**Mus musculus Serinc3, Serine incorporator 3 [Q9QZI9]**

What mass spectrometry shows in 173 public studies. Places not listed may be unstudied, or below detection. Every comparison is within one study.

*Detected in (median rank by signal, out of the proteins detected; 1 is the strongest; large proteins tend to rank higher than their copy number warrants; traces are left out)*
- reticulocytes — no. 300 of 2000 (1 study)
- bone marrow pro/pre-B cells — no. 640 of 4200 (1 study)
- mast cells — no. 940 of 6600 (1 study)
- liver-recruited macrophages — no. 830 of 4600 (1 study)
- kidney glomerulus — no. 1200 of 8800 (1 study)
- superior mesenteric artery — no. 770 of 2400 (1 study)
- bone marrow — no. 1200 of 5700 (2 studies, 790 to 1600)
- hematopoietic progenitor cells — no. 1400 of 6600 (1 study)
- liver sinusoidal endothelial cells — no. 1700 of 6500 (1 study)
- pelvis — no. 1800 of 6100 (1 study)
- femur — no. 1900 of 6200 (1 study)
- forearm bone — no. 1900 of 6400 (1 study)
- hepatoma cells — no. 2300 of 8600 (1 study)
- peritoneal mast cells — no. 1700 of 4700 (1 study)
- colon — no. 2300 of 8800 (3 studies, 1400 to 3900)
- blood basophils — no. 1500 of 3700 (1 study)
- thoracic aorta — no. 2400 of 7900 (1 study)
- small intestine — no. 2200 of 6900 (1 study)
- Hoxb8-FL cells — no. 1400 of 2600 (1 study)
- spleen — no. 2200 of 6400 (10 studies, middle half 1100 to 3200)
- lineage-negative bone marrow cells — no. 1800 of 4000 (1 study)
- intestinal epithelial cells — no. 2400 of 7300 (1 study)
- Hoxb8-derived neutrophils — no. 1800 of 3900 (1 study)
- calvaria — no. 2000 of 4600 (1 study)
- gonadal white adipocytes — no. 2600 of 7600 (1 study)
- Hoxb8 progenitor cells — no. 2100 of 4800 (1 study)
- muscle — no. 1800 of 3500 (1 study)
- peritoneal macrophages — no. 2600 of 6800 (1 study)
- splenic red pulp macrophages — no. 2600 of 6400 (1 study)
- cultured hippocampal neurons — no. 2200 of 4400 (1 study)
- lung — no. 2700 of 6600 (9 studies, middle half 1700 to 3900)
- glomeruli — no. 3300 of 9700 (1 study)
- colon epithelium (Mus musculus with Citrobacter rodentium) — no. 2600 of 6300 (1 study)
- lymph node fibroblastic reticular cells — no. 1800 of 2800 (1 study)
- aorta — no. 2300 of 4600 (2 studies, 1700 to 2900)
- fetal liver HSPCs — no. 2100 of 3800 (1 study)
- T-cell blasts — no. 2300 of 4100 (1 study)
- γδT17 cells — no. 2800 of 6100 (1 study)
- Ba/F3 cells — no. 2600 of 5300 (2 studies, 2100 to 3100)
- preosteoclasts — no. 2700 of 5600 (1 study)
- jejunum — no. 3300 of 7600 (2 studies, 3100 to 3600)
- kidney — no. 2900 of 5900 (6 studies, 1800 to 4200)
- testis — no. 3400 of 7800 (4 studies, 3300 to 7100)
- lymph node T cells — no. 3200 of 7000 (1 study)
- pancreatic cancer cells — no. 3300 of 7100 (1 study)
- NIH-3T3 cells — no. 3300 of 6800 (1 study)
- cardiomyocytes — no. 3000 of 5500 (1 study)
- striatum — no. 3500 of 7800 (3 studies, 2600 to 5000)
- ML-1 cells — no. 3400 of 7100 (1 study)
- intestine — no. 3600 of 7800 (2 studies, 3000 to 4100)
- left ventricle — no. 2800 of 4800 (3 studies, 2500 to 3700)
- right ventricle — no. 2800 of 4800 (2 studies, 2700 to 2900)
- heart — no. 3000 of 5500 (7 studies, 1500 to 4800)
- C2C12 myotubes — no. 2800 of 4700 (2 studies, 1500 to 4100)
- stomach — no. 3600 of 8000 (2 studies, 3300 to 4000)
- KP-1 cells — no. 2500 of 3600 (1 study)
- glomerulus — no. 3300 of 6200 (2 studies, 1300 to 5400)
- blood progenitor cells — no. 3800 of 8300 (1 study)
- B cells — no. 3500 of 6800 (2 studies, 3100 to 3900)
- microglia — no. 3500 of 6700 (6 studies, 2500 to 4300)
- spleen B cells — no. 3300 of 5900 (2 studies, 3000 to 3700)
- liver endothelial cells — no. 2800 of 4100 (1 study)
- hippocampus — no. 3100 of 5000 (3 studies, 2100 to 5800)
- brain — no. 3700 of 6900 (7 studies, 2500 to 5700)
- muscle stem cells — no. 3700 of 6900 (1 study)
- gastric epithelial cells — no. 2900 of 4400 (1 study)
- colon epithelial cells — no. 3800 of 7300 (2 studies, 3500 to 4100)
- RAW264.7 cells — no. 3200 of 5100 (2 studies)
- peritoneal exudate cells — no. 3100 of 4700 (1 study)
- AML cells — no. 3400 of 5600 (1 study)
- IMG microglial cells — no. 4200 of 8100 (1 study)
- immortalized bone marrow-derived macrophages — no. 3200 of 4900 (1 study)
- cytotoxic T cells — no. 3800 of 6800 (3 studies, 3800 to 4300)
- Th2 cells — no. 4000 of 7200 (1 study)
- activated splenocytes — no. 3300 of 5000 (1 study)
- retina — no. 4100 of 7300 (1 study)
- brain endothelial cells — no. 3600 of 5500 (1 study)
- tenocytes — no. 3800 of 6200 (1 study)
- ovary — no. 3700 of 5900 (1 study)
- hippocampal neurons — no. 4300 of 8000 (1 study)
- embryonic stem cells — no. 3700 of 5700 (1 study)
- CD4+ T cells — no. 4100 of 7100 (3 studies, 2400 to 4800)
- liver — no. 4000 of 6500 (17 studies, middle half 3400 to 4800)
- skeletal muscle — no. 4100 of 6500 (3 studies, 2400 to 4500)
- hypothalamus — no. 4000 of 6300 (3 studies, 1900 to 4300)
- sciatic nerve — no. 4300 of 6800 (2 studies, 3900 to 4700)
- pancreatic islets — no. 4800 of 8500 (2 studies, 4200 to 5400)
- blood myeloid cells — no. 4100 of 6000 (1 study)
- T cells — no. 4500 of 7400 (1 study)
- podocytes — no. 4500 of 7400 (1 study)
- dorsal root ganglion — no. 4600 of 7600 (2 studies, 3200 to 6000)
- pancreas — no. 4800 of 7900 (1 study)
- cultured microglia — no. 4500 of 7000 (1 study)
- cortical neurons — no. 4800 of 7700 (2 studies, 3800 to 5700)
- fibroblasts — no. 4800 of 7900 (1 study)
- bone marrow-derived macrophages — no. 4400 of 6500 (3 studies, 3300 to 4900)
- embryonic fibroblasts — no. 5300 of 8900 (2 studies, 4300 to 6200)
- subcutaneous adipose tissue — no. 5400 of 8700 (1 study)
- visceral adipose tissue — no. 5400 of 8700 (1 study)
- forebrain — no. 5200 of 7600 (1 study)
- thalamus — no. 5800 of 8800 (1 study)

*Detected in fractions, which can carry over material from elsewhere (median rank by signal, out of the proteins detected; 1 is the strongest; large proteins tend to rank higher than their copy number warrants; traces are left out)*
- testis, extracellular vesicles — no. 130 of 500 (1 study)
- T-cell blasts, T-cell immunological synaptosomes — no. 360 of 3300 (1 study)
- heart, mitochondria — no. 460 of 2000 (1 study)
- brain, extracellular vesicles — no. 690 of 3700 (1 study)
- T-cell blasts, exosomes — no. 790 of 3100 (1 study)
- bone marrow, membranes — no. 1800 of 8500 (1 study)

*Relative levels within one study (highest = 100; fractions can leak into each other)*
- microglia 100, cultured microglia 24, BV-2 cells 12

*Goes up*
- LPS and IL-4 (24 h) vs naive — CD19+ B cells sorted from lymph nodes of adult C57BL/6 mice — 1.7x (n=3)
- anti-CD40 + IL-4 (40 h) vs naive — B cells purified from lymph nodes of adult C57BL/6 mice — 1.6x (n=3)
- Compound 27 Elovl1 inhibitor (5 days) vs vehicle — cytoplasmic fraction of bone marrow cells from INR leukemic mice co-cultured with bone marrow endothelial cells — 3.8x (n=3)
- LPS plus dexamethasone vs LPS alone (24 h) — bone marrow-derived macrophages differentiated in vitro with M-CSF from C57BL/6J mice — 2.9x (n=4)
- FOXK1 overexpression vs empty vector, both activated with CD3/CD28 for 24 h — primary CD4+ T cells from mice transduced with a Foxk1 vector vs primary CD4+ T cells from mice transduced with an empty vector — 1.7x (n=4)
- Lrrc58 siRNA B vs scramble siRNA — primary hepatocytes isolated from mouse liver, cultured — 1.3x (n=5)
- high-fat diet-induced obesity vs chow-fed control — inguinal white adipose tissue of adult male C57BL/6J mice — 1.6x (n=5)
- ischemia-reperfusion injury vs sham, both on control diet — kidney of male mice — 1.8x (n=3)
- CCl4 vs olive oil control — liver of male C57BL/6 mice — 1.5x (n=3)
- LPS plus insulin vs saline control — lung of adult male C57BL/6 mice — 1.8x (n=3)
- IgE and IL-4 vs untreated — cultured primary mouse mast cells — 1.7x (n=4)
- IL-4 and IL-33 vs untreated — cultured primary mouse mast cells — 1.6x (n=4)
- IgE, IL-4 and IL-33 vs untreated — cultured primary mouse mast cells — 1.6x (n=4)
- bafilomycin A1 vs mock — MutuDC dendritic cell line from mouse — 7.6x (n=3)
- beta-cell Vps41 knockout vs floxed control — pancreatic islets of female mice — 2.6x (n=3)
- round spermatids vs late diplotene spermatocytes — sorted male germ cells from mouse testis — 1.7x (n=3)
- zygotene vs leptotene spermatocytes — sorted male germ cells from mouse testis — 5.3x (n=3)
- fluvastatin pre-treatment vs none, both LPS + IL-4 in cholesterol-free medium — splenic B cells from adult C57BL/6J mice — 2.2x (n=4)
- Mov10l1 conditional knockout vs littermate control — testes of adult mice — 1.7x (n=5)

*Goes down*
- GATA-2 -77 enhancer mutant vs wild type — FACS-sorted blood progenitor cells from mice — 1.6x (n=3)
- adenine-induced chronic kidney disease vs control diet, both vehicle-treated — tibial bone marrow of adult male C57BL/6JCrl mice — 1.5x (n=5)
- CD3/CD28 activation for 24 h vs non-stimulated, empty vector — primary CD4+ T cells from mice transduced with an empty vector — 1.8x (n=4)
- anti-CD3 restimulation (4.5 h) vs IL-2 maintained unstimulated, both untreated — mouse cytotoxic T lymphocytes (CD8+ effector T cells) expanded in culture — 1.6x (n=4)
- day 3 vs day 0 of reprogramming, CYLD-deficient — mouse embryonic fibroblasts and early iPSC colonies during reprogramming with Yamanaka factors — 2.9x (n=3)
- LPS (24 h) vs untreated, in wild type cells — immortalized adult-derived mouse microglial (IMG) cells — 2.1x (n=3)
- differentiated enterocyte-like state (Wnt inhibition with IWP-2) vs crypt-like state (Wnt stimulation with CHIR99021) — mini-gut organoids grown from mouse Lgr5+ intestinal stem cells in Matrigel — 3.6x (n=3)
- differentiated (Wnt inhibition, IWP-2) vs crypt-like (Wnt stimulation, CHIR99021) — mini-gut organoids grown in Matrigel from mouse Lgr5+ intestinal stem cells — 3.6x (n=3)
- Slc6a6 (TauT) knockout vs wild type — Lin-negative leukemia stem cells sorted from spleens of leukemic mice — 1.6x (n=5)
- NPLC0393 vs no NPLC0393, both with CCl4 — liver of male C57BL/6 mice — 1.6x (n=3)
- Neisseria OMVs (50 µg/mL, 24 h) vs PBS — mouse macrophages in culture — 4.7x (n=3)
- APP NL-G-F knock-in vs wild type, 12 months old — CD11b-positive microglia isolated from cerebrum of mice — 2.3x (n=3)
- postnatal day 15 vs day 10 — oocytes isolated from mouse ovaries — 1.6x (n=6)
- IFN-γ and LPS (24 h) vs untreated — mouse RAW264.7 macrophage cell line — 9.1x (n=3, technical repeats)
- Pkp2 conditional knockout vs control — right ventricle of mice — 1.7x (n=5)
- early pachytene vs zygotene spermatocytes — sorted male germ cells from mouse testis — 1.5x (n=3)
- early diplotene vs late pachytene spermatocytes — sorted male germ cells from mouse testis — 1.6x (n=3)
- 4 weeks vs 1 week of age — spleen of C57BL/6J mice — 2.1x (n=10)
- smooth muscle-specific LRP1 knockout vs wild type — superior mesenteric artery of 14-week-old mice — 2.5x (n=4)

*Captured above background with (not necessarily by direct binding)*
- TMEM192-3xHA anti-HA LysoIP vs untagged background, cells without human APOE — anti-HA lysosome immunoprecipitates from mouse Neuro-2a neuroblastoma cells — 8300x (n=3)

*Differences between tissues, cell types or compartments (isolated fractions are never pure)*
- brain capillary fraction vs whole brain lysate — Mus musculus — 4.4x higher (n=4)
- sorted mast cells vs total peritoneal exudate cells — Mus musculus — 6.1x higher (n=6)
- pDC vs cDC1 — Mus musculus — 2.6x higher (n=4)
- pDC vs cDC2 — Mus musculus — 2.1x higher (n=4)
- TIS vs parental cell lysate — Mus musculus T-cell blasts — 26x higher (n=3)
- exosomes vs parental cell lysate — Mus musculus T-cell blasts — 11x higher (n=3)
- TIS vs parental cell lysate — Mus musculus T-cell blasts — 4.1x higher (n=3)
- exosomes vs parental cell lysate — Mus musculus T-cell blasts — 31x higher (n=3)

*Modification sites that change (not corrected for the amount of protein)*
- S367 phosphorylation (Q9QZI9): 32 °C vs 37 °C, both in 350 mOsm/l medium — quiescent primary lung fibroblasts from mice, grown to confluence in culture — 1.3x higher (n=2)
- S369 phosphorylation (Q9QZI9): 32 °C vs 37 °C, both in 350 mOsm/l medium — quiescent primary lung fibroblasts from mice, grown to confluence in culture — 1.5x higher (n=2)
- S371 phosphorylation (Q9QZI9): Ybx1 shRNA knockdown vs non-targeting shRNA — mouse Ba/F3 pro-B cells expressing JAK2 V617F — 2.1x lower (n=4)